Rit2 (GTP-binding protein Rit2), Mus musculus

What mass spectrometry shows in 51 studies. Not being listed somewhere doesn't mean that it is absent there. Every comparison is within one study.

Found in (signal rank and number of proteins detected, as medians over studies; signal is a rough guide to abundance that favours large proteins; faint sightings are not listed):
• midbrain	rank 1700 of 5100 (1 study)
• retina	rank 2300 of 5400 (6 studies, 1800 to 2800)
• thalamus	rank 3200 of 8800 (1 study)
• striatum	rank 2800 of 6100 (4 studies, 2000 to 4500)
• cerebellum	rank 3400 of 6700 (4 studies, 2900 to 4600)
• spinal cord	rank 3100 of 5400 (2 studies, 2400 to 3900)
• primary neurons	rank 4200 of 9200 (1 study)
• hypothalamus	rank 3600 of 6300 (5 studies, 1900 to 4300)
• brain	rank 3900 of 6700 (15 studies, middle half 3200 to 4300)
• hippocampal neurons	rank 4100 of 7300 (2 studies, 4000 to 4200)
• dorsal root ganglion	rank 4600 of 8800 (2 studies, 4200 to 5000)
• hippocampus	rank 4000 of 6600 (7 studies, 2200 to 4200)
• cerebral cortex	rank 4200 of 7000 (3 studies, 4100 to 4800)
• cortex	rank 4100 of 6700 (1 study)
• liver	rank 6500 of 11000 (1 study)
• kidney	rank 7000 of 11000 (1 study)

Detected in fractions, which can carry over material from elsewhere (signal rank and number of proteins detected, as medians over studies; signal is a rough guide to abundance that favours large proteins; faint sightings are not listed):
• cerebral cortex, cytosol	rank 1200 of 8200 (1 study)
• hippocampus, cytosol	rank 1300 of 7800 (1 study)
• cerebral cortex, synaptosomes	rank 2400 of 8100 (1 study)

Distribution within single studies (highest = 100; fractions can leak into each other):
• brain 100, liver 42, kidney 34
• tectum 100, striatum 79, septum 76, olfactory bulb 67, down to frontal cortex 50

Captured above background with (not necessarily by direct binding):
• anti-IgLON5 antibody-induced IgLON5 cluster proximity labeling vs control IgG labeling, in primary hippocampal neurons from wild-type neonatal mice cultured to DIV12, biotinylated by antibody-guided proximity labeling: quantified only in anti-IgLON5 (n=4)
• Anxa1-Cre APEX2 pull-down vs Cre-negative control, Lrrk2 G2019S vehicle, in streptavidin pull-downs of APEX2-biotinylated proteins from the substantia nigra pars compacta of adult mice with Anxa1-Cre-targeted dopamine neurons: quantified only in G2019S vehicle (n=3)

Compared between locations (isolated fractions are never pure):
• kidney vs brain, in Mus musculus: 3x lower (n=2)
• liver vs brain, in Mus musculus: 2.4x lower (n=2)